== Sus scrofa Histidine triad nucleotide binding protein 1 (HINT1) ==

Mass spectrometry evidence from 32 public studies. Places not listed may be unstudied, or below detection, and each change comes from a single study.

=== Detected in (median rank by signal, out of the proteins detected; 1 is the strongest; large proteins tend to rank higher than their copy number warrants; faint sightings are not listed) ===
* distal colon: #110 of 3200 (1 study)
* proximal colon: #130 of 3500 (1 study)
* sperm: #150 of 1700 (1 study)
* cecum: #230 of 3500 (1 study)
* cerebral cortex: #260 of 4600 (1 study)
* longissimus dorsi muscle: #280 of 5100 (1 study)
* liver: #310 of 3700 (2 studies, 260 to 350)
* pancreas: #460 of 6500 (2 studies, 280 to 640)
* skeletal muscle: #180 of 780 (1 study)
* pancreatic ductal organoids: #600 of 8300 (1 study)
* jejunum: #390 of 3500 (1 study)
* lung lower lobe: #400 of 3200 (1 study)
* heart left ventricle: #360 of 2400 (2 studies, 260 to 450)
* IPEC-J2 cells (Sus scrofa with Salmonella enterica): #370 of 2100 (1 study)
* lung upper lobe: #440 of 2900 (1 study)
* lung: #470 of 2800 (2 studies, 420 to 520)
* lung: #590 of 4200 (2 studies, 420 to 770)
* sperm: #400 of 1800 (1 study)
* IPEC-J2 cells: #450 of 2000 (1 study)
* caudate nucleus: #740 of 5100 (1 study)
* airway leukocytes: #560 of 2400 (1 study)
* ileum: #650 of 3300 (1 study)
* skeletal muscle: #560 of 1900 (2 studies, 360 to 760)
* jejunum: #560 of 1300 (1 study)
* kidney: #920 of 3300 (1 study)
* fermented sausage (Sus scrofa with Lactococcus lactis): #760 of 1900 (1 study)
* jejunum (Sus scrofa domesticus with Porcine epidemic diarrhea virus): #650 of 1300 (1 study)
* peripheral blood mononuclear cells: #1000 of 2800 (1 study)
* endometrium: #1500 of 5100 (1 study)
* glomerulus: #770 of 1400 (1 study)
* granulosa cells: #1600 of 4300 (1 study)
* duodenum: #1700 of 3500 (1 study)
* stomach pylorus: #1800 of 3000 (1 study)
* pituitary gland: #4100 of 6400 (1 study)

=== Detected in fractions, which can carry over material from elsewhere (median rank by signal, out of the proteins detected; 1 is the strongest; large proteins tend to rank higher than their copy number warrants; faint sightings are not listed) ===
* seminal plasma, extracellular vesicles: #160 of 1700 (3 studies, 120 to 210)
* liver, cytosol: #180 of 1300 (1 study)

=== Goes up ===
* 6 months vs 0 months old, large-body Lijiang pigs — longissimus dorsi muscle of large-body Lijiang pigs — 1.6x (n=3)
* 6 months vs 0 months old, small-body Lijiang pigs — longissimus dorsi muscle of small-body Lijiang pigs — 2.1x (n=3)

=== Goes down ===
* Duchenne muscular dystrophy model (DMD exon 52 deletion) vs wild type — skeletal muscle (tibialis cranialis) of 3.5-month-old pigs — 1.5x (n=3)